## RDH11 NADP-retinol dehydrogenase in Chlorocebus sabaeus

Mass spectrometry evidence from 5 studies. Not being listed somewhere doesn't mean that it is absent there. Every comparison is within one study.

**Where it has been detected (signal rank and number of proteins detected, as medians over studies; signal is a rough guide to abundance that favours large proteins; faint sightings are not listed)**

  Vero E6 cells | no. 1600 of 6100 (1 study)
  Vero E6 cells (Chlorocebus sabaeus with Severe acute respiratory syndrome coronavirus 2) | no. 1400 of 4300 (4 studies, 1000 to 1800)
  COS-7 cells | no. 1900 of 7900 (1 study)